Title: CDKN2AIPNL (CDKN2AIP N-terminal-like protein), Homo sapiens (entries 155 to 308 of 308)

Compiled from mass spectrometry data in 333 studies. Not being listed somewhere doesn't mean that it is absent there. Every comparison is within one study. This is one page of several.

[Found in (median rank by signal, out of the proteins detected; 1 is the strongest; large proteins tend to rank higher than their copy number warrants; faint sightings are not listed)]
* induced neurons | #4600 of 8000 (2 studies, 3000 to 6100)
* LS1034 cells | #4500 of 7900 (1 study)
* Hs 578T cells | #3900 of 5800 (1 study)
* endothelial colony forming cells | #4700 of 8300 (1 study)
* SK-N-BE(2) cells | #3800 of 5600 (1 study)
* RKO cells | #4300 of 7000 (3 studies, 2400 to 4500)
* Ewing sarcoma cells | #4400 of 7300 (1 study)
* cultured cancer cells | #4700 of 8300 (1 study)
* A549 cells (Homo sapiens with Simian adenovirus Y25 with Severe acute respiratory syndrome coronavirus 2) | #4100 of 6400 (1 study)
* dermal microvascular endothelial cells | #4200 of 6700 (2 studies, 4000 to 4500)
* jejunal mucosa | #4200 of 6400 (1 study)
* A-498 cells | #4500 of 7400 (1 study)
* colon cancer cells | #4100 of 6100 (1 study)
* gastric cancer cell lines | #4600 of 7500 (1 study)
* H1299 cells | #4600 of 7500 (2 studies, 4400 to 4800)
* GP2d cells | #4200 of 6200 (1 study)
* RCC4 cells | #4200 of 6300 (1 study)
* Jurkat cells | #4700 of 7600 (4 studies, 2900 to 5100)
* BT-474 cells | #4800 of 8000 (2 studies, 2700 to 6800)
* HUVEC | #4600 of 7500 (2 studies, 4200 to 5100)
* BT-549 cells | #4600 of 7500 (1 study)
* hTERT RPE-1 cells | #4700 of 7800 (2 studies, 4200 to 5300)
* aortic endothelial cells | #5000 of 8600 (1 study)
* U937 cells | #4500 of 6800 (2 studies, 4200 to 4800)
* fibroblasts | #4800 of 7600 (1 study)
* MD55A3 cells | #4800 of 7700 (1 study)
* IMR-90 cells | #5000 of 8100 (1 study)
* NCI-H660 cells | #5400 of 9500 (1 study)
* iPSC-derived neuronal cells | #4900 of 7600 (1 study)
* ovarian tumor | #5100 of 8100 (2 studies, 4500 to 5700)
* JJN-3 cells | #5300 of 8400 (1 study)
* head and neck squamous cell carcinoma tumor | #5500 of 9200 (1 study)
* HT-29 cells | #5200 of 8000 (2 studies, 4500 to 5900)
* lung endothelial cells | #5400 of 8500 (1 study)
* iPSC-derived astrocytes (Homo sapiens with JC polyomavirus) | #5200 of 7600 (1 study)
* kidney endothelial cells | #5600 of 8500 (1 study)
* LNCaP cells | #5700 of 8800 (1 study)
* iPSC-derived neural cells | #5500 of 8300 (1 study)
* K562 cells | #5500 of 8100 (1 study)
* brain endothelial cells | #5700 of 8500 (1 study)
* HaCaT cells | #5800 of 9000 (2 studies)
* MDA-MB-468 cells | #6500 of 11000 (1 study)
* liver endothelial cells | #5700 of 8400 (1 study)
* SNU-C5 cells | #5600 of 8000 (1 study)
* blood outgrowth endothelial cells | #5700 of 8300 (1 study)
* SNU-C5 cells (Homo sapiens with Escherichia coli) | #6000 of 9100 (1 study)
* cardiac endothelial cells | #5900 of 8400 (1 study)

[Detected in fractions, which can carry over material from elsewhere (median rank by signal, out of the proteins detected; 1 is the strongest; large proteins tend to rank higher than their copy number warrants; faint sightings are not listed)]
* MDA-MB-231 cells, nucleus | #750 of 4600 (1 study)
* NB-EBC1 cells, plasma membrane | #1200 of 5000 (1 study)
* naive pluripotent stem cells, chromatin | #1600 of 5600 (1 study)

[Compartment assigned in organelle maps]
* nucleus | U2OS cells, NCI-H1568 cells, NCI-H1975 cells, NCI-H2009 cells, NCI-H727 cells, Flp-In 293 cells, CFBE41o- cells

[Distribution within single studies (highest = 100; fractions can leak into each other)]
* biliary tract cancer cell lines 100, pleura cancer cell lines 99, thyroid cancer cells 96, urinary tract cancer cells 90, down to large intestine cancer cell lines 46
* MCF7 cells 100, HCC1569 cells 98, HCC1187 cells 76, LCC2 cells 72, down to HCC1954 cells 38
* induced pluripotent stem cells 100, embryoid bodies 81, foreskin fibroblasts 36
* induced pluripotent stem cells 100, RKO cells 49, HT-29 cells 48
* embryonic stem cells 100, embryoid bodies 59, foreskin fibroblasts 46
* embryonic stem cells 100, embryoid bodies 42, foreskin fibroblasts 37
* SK-MEL-3 cells 100, RPMI-7951 cells 69, SH-4 cells 55, G-361 cells 52, down to SK-MEL-1 cells 20
* SK-N-AS cells 100, CAL-33 cells 92, Jurkat cells 40, HEK293T cells 29
* NCI-H23 cells culture medium 100, NCI-H1975 cells culture medium 36, NCI-H1437 cells culture medium 28
* ES-2 cells 100, JHOC-5 cells 98, SK-OV-3 cells 77, OVSAHO cells 64, down to IGROV1 cells 32

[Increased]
* CR-1-31-B (10 nM, 36 h) vs DMSO, in human A375 melanoma cells: 1.9× (n=4)
* CR-1-31-B (10 nM, 36 h) vs DMSO, in BRAF-inhibitor-resistant human A375R melanoma cells selected with PLX4032: 2.1× (n=4)
* EBV infection (2 days) vs uninfected, in primary B cells isolated from human peripheral blood and cultured: 1.6× (n=3)
* triple-negative breast tumor vs matched adjacent non-tumor tissue, in surgically resected breast tissue from patients with triple-negative breast cancer: 1.8× (n=9)
* covalent PIN1 inhibitor CL71 vs DMSO, in cultured human cells: 1.4× (n=2)
* covalent PIN1 inhibitor CL74 vs DMSO, in cultured human cells: 1.4× (n=2)
* doxycycline-induced EWSR1-FLI1 knockdown vs untreated, in human EW-7 Ewing sarcoma cells with doxycycline-inducible EWSR1-FLI1 shRNA: 1.6× (n=3)
* PNPLA3-I148M vs wild-type PNPLA3, both treated with oleic acid for 16 h, in human Hep3B hepatoma cells with endogenous PNPLA3 (HiBiT-tagged): 1.3× (n=8)
* HCMV infection (72 h) vs mock, in ZAP knockout cells, in human HFF-1 foreskin fibroblasts: 1.6× (n=4)
* iPSC 201B7 vs parental dermal fibroblasts, in human induced pluripotent stem cells 201B7 vs human dermal fibroblasts HDF1388 in culture: 3.1× (n=3)
* radioresistant OE33R vs parental radiosensitive OE33P, in human OE33 oesophageal adenocarcinoma cells: 1.6× (n=4)
* PRLX-93936 (500 nM, 10 h) vs DMSO, in human PANC-1 pancreatic cancer cells: 1.5× (n=3)
* 12 h after enzymatic dissociation vs undissociated monolayer, in human induced pluripotent stem cell-derived retinal pigment epithelium monolayers: 1.3× (n=3)
* differentiated vs undifferentiated, wild type, in human SH-SY5Y neuroblastoma cells: 1.7× (n=3)
* MZ1-resistant vs parental, in human SUM159 breast cancer cells: 1.6× (n=4)
* 32 °C vs 37 °C in non-silencing control cells, in human U-2 OS osteosarcoma cells: 1.6× (n=4)
* H2O2 (60 min) vs untreated, in chromatin fraction of human U2OS cells: 1.8× (n=4)

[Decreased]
* PeS-9 (4 µM, 48 h) vs DMSO vehicle, in human 22Rv1 prostate cancer cells: 2× (n=3)
* ancestral SARS-CoV-2 (7 days) vs UV-inactivated ancestral virus, in human Calu-3 lung adenocarcinoma cells: 1.3× (n=3)
* alpha variant SARS-CoV-2 (7 days) vs not infected, in human Calu-3 lung adenocarcinoma cells: 1.4× (n=3)
* differentiated cells vs stem cells, in differentiated epithelial cells of human colon organoids grown in vitro vs stem cells of human colon organoids grown in vitro: 1.9× (n=3)
* goblet cells vs stem cells, in goblet cells of human colon organoids grown in vitro vs stem cells of human colon organoids grown in vitro: 1.6× (n=3)
* cortical organoids (IDMA medium) vs undifferentiated iPSCs, in 10-week cortical organoids differentiated from human induced pluripotent stem cells vs human induced pluripotent stem cells (UCLiOO017-A-1 line): quantified only in iPSC (n=3)
* embryoid body differentiation vs undifferentiated stem cells, in embryoid bodies differentiated from human H9 embryonic stem cells vs human H9 embryonic stem cells: 1.7× (n=3)
* embryoid body differentiation vs undifferentiated stem cells, in embryoid bodies differentiated from human HS980 embryonic stem cells vs human HS980 embryonic stem cells: 2.4× (n=3)
* auranofin vs untreated control, in human HCT116 colorectal carcinoma cells: 2× (n=3)
* auxin-induced UPF1 depletion (18 h) vs DMSO, in human HCT116 cells with auxin-inducible degron-tagged UPF1: 1.7× (n=5)
* COX6B1 knockout vs wild type, in human HEK293 cells: 2.6× (n=3)
* ATP5F1B knockout vs wild type, in human HEK293 cells: 2.1× (n=3)
* hypoxia (1% O2, 1 week) vs normoxia (21% O2), in human HEK293 wild-type cells: 1.8× (n=3)
* HBO1 overexpression vs empty vector, in human HEK293T cells: quantified only in vector control (n=3)
* chronic heat stress 39 °C for 1 day vs 37 °C, wild type, in human HEK293T cells: 2× (n=3)
* chronic heat stress 39 °C for 4 days vs 37 °C, wild type, in human HEK293T cells: 3.5× (n=3)
* chronic heat stress 39 °C for 1 day vs 37 °C, Hsp90α knockout, in human HEK293T cells: 1.6× (n=3)
* chronic heat stress 39 °C for 4 days vs 37 °C, Hsp90α knockout, in human HEK293T cells: 3.3× (n=3); this study has 2 more such comparisons
* MLN4924 vs DMSO in complete medium, in human HEK293T cells: 1.5× (n=4)
* 14 days on 2D polystyrene vs day 0, in CD34-positive hematopoietic stem cells from mobilized peripheral blood of healthy donors, expanded in vitro: 1.7× (n=4)
* HNF4A SUMO consensus motif mutant (K365R, D367A) vs wild type, at day 9, in hepatic progenitor cells (day 9 of differentiation) derived from human embryonic stem cells: 1.5× (n=4)
* Torin2 (24 h) vs DMSO, in human HMC3 microglial cells: 2× (n=3)
* miR-940 overexpression vs control pre-miR transfection, in human HT-1080 fibrosarcoma cells: 1.7× (n=4)
* replicative senescent vs proliferative, in NP-40-soluble fraction of human IMR90 lung fibroblasts: 1.6× (n=4)
* replicative senescent vs proliferative, both ATP-supplemented, in NP-40-soluble fraction of human IMR90 lung fibroblasts: 1.7× (n=4)
* replicative senescent vs proliferative, in total lysate of human IMR90 lung fibroblasts: 1.5× (n=4)
* serum starvation (0.01% FBS, 1 day) vs complete medium, in proliferative early-passage human IMR90 lung fibroblasts: 2.1× (n=3)
* replicative senescence vs proliferative, in human IMR90 lung fibroblasts: 1.6× (n=4)
* induced hepatocytes vs iPSCs, both control, in induced hepatocytes differentiated from human iPSCs in culture vs human induced pluripotent stem cells: 6.2× (n=5)
* Ngn2-induced neurons (18 days) vs hiPSCs, in human hiPSC-derived Ngn2-induced neurons vs human hiPSCs: 7.5× (n=2)
* ATG12 knockout vs wild type, in day-12 induced neurons derived from human H9 embryonic stem cells: 2.4× (n=3)
* day 7 of neuronal induction vs undifferentiated iPSCs, in human iPSC-derived cells carrying doxycycline-inducible NGN2, cultured feeder-free: 3.3× (n=3)
* day 14 of neuronal induction vs undifferentiated iPSCs, in human iPSC-derived cells carrying doxycycline-inducible NGN2, cultured feeder-free: 5.7× (n=3)
* day 60 vs day 5 of maturation, wild type, in human iPSC-derived cardiomyocytes: 48× (n=3)
* day 60 vs day 5 of maturation, cTnC D65A mutant, in human iPSC-derived cardiomyocytes: 8.8× (n=3)
* day 4 of differentiation vs day 0 iPSCs, in human Ff-I01 iPSCs differentiated into hepatocyte-like cells in 2D culture: 1.7× (n=2)
* day 7 of differentiation vs day 0 iPSCs, in human Ff-I01 iPSCs differentiated into hepatocyte-like cells in 2D culture: 1.7× (n=3)
* day 9 of differentiation vs day 0 iPSCs, in human Ff-I01 iPSCs differentiated into hepatocyte-like cells in 2D culture: 1.9× (n=3)
* day 11 of differentiation vs day 0 iPSCs, in human Ff-I01 iPSCs differentiated into hepatocyte-like cells in 2D culture: 4.3× (n=3); this study has 3 more such comparisons
* basal-out suspension culture vs Matrigel culture, both in differentiation medium for 6 days, in human jejunal enteroids derived from adult stem cells: 1.5× (n=4)
* apical-out suspension culture vs Matrigel culture, both in differentiation medium for 6 days, in human jejunal enteroids derived from adult stem cells: 4.1× (n=4)
* chronic BRAF-inhibitor resistant vs parental, both DMSO-treated, in human K029A melanoma cells: 1.9× (n=3)
* cisplatin-resistant vs cisplatin-sensitive, in human MDA-MB-231 triple-negative breast cancer cells: 2.6× (n=3)
* palbociclib (7 days) vs DMSO, in serum-containing medium, in human MDA-MB-231 breast cancer cells: 1.5× (n=2)
* day 59 duct-like organoids vs day 13 pancreatic progenitors, in pancreatic cells differentiated in vitro from human embryonic stem cell line HUES8: 1.6× (n=3)
* palbociclib 6 days vs 2 days, in human RPE1 cells arrested in G1 with palbociclib: 1.6× (n=3)
* VZV infection (48 h) vs uninfected, in human SK-N-BE2 neuroblastoma cells: 1.8× (n=12)
* 500 nM decitabine vs untreated, in human SKOV3-IP1 ovarian cancer cells: 1.6× (n=3)
* 8 days vs 0 min of differentiation, in human pluripotent stem cells differentiating into cerebral organoids: 1.3× (n=4)
* Semliki Forest virus infection vs mock, in human THP-1 cells: 1.6× (n=4)
* DON plus prostratin vs untreated, in human U1 promonocytic cells latently infected with HIV-1: 1.3× (n=3)
* temozolomide for 6 days vs untreated, in human U251 glioblastoma cells under continuous temozolomide treatment: 2.4× (n=5)
* aging vs control, in human WI-38 fibroblast cells: 2.4×

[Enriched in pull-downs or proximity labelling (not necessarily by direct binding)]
* GSE1-V5 pull-down vs untagged control pull-down, both etoposide-treated, in anti-V5 pull-downs from human HAP1 cells: 2.4× (n=3)
* EYA4-APEX vs cytosolic APEX, in APEX proximity-labelling streptavidin pull-downs from human HEK293 cells expressing mu-opioid receptor: 7.5× (n=3)
* double-stranded DNA oligomer 033 pull-down vs beads only, in lysates of interferon-treated, differentiated HBV-replicating HepG2H1.3 cells, pulled down with streptavidin beads: quantified only in dsDNA 033 (n=4)
* HA-tagged IGF2BP2 pull-down vs empty-vector control pull-down, mock-infected, in anti-HA pull-downs from human Huh7.5 hepatoma cells: quantified only in IGF2BP2 mock (n=5)
* HA-tagged IGF2BP2 pull-down vs empty-vector control pull-down, Zika virus-infected, in anti-HA pull-downs from human Huh7.5 hepatoma cells: quantified only in IGF2BP2 ZIKV (n=5)
* probe BG137 pull-down vs control beads, in streptavidin bead pull-downs from lysate of human INA-6 myeloma cells: 55× (n=3)
* probe BG138 pull-down vs control beads, in streptavidin bead pull-downs from lysate of human INA-6 myeloma cells: 4.6× (n=3)
* double-stranded ISD vs single-stranded ISD DNA, in nucleic acid affinity pull-downs from lysates of human THP-1 cells: 11× (n=3)
* 5' triphosphate ssRNA vs 5' hydroxyl ssRNA, in nucleic acid affinity pull-downs from lysates of human THP-1 cells: 2.7× (n=3)
* 5' cap0 dsRNA vs 5' hydroxyl dsRNA, in nucleic acid affinity pull-downs from lysates of human THP-1 cells: quantified only in dsRNA-CAP0 (n=4)

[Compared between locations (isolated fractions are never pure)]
* membrane/organelle fraction vs cytosol, resting cells, in Homo sapiens CD4+ T cells: 2.2× higher (n=3)
* cultured fibroblasts vs cultured keratinocytes, in Homo sapiens: 2.9× lower (n=5)
* fibroblasts vs iPSCs, in Homo sapiens: 2.3× lower (n=3)
* foreskin fibroblasts vs H9 embryonic stem cells, in Homo sapiens: 2.1× lower (n=3)
* foreskin fibroblasts vs HS980 embryonic stem cells, in Homo sapiens: 2.7× lower (n=3)
* HepG2 cells vs PH5CH hepatocytes, in Homo sapiens: 4× lower (n=3)
* HT-29 cells vs iPSCs, in Homo sapiens: 2× lower (n=3)
* Huh-7 Lunet hepatoma cells vs HEK293 cells, in Homo sapiens: 3.1× higher (n=4)
* hiPS cells vs HEK293 cells, both carrying inducible KRAB-dCas9, in Homo sapiens: 10× higher (n=3)
* KURAMOCHI vs OVSAHO cells, in Homo sapiens: 1.9× lower (n=6)
* nucleus vs whole cell input, in human neural stem cells: 2× higher (n=4)
* nucleus vs cytosol, in human neural stem cells: 1.8× higher (n=4)
* RKO cells vs iPSCs, in Homo sapiens: 2× lower (n=3)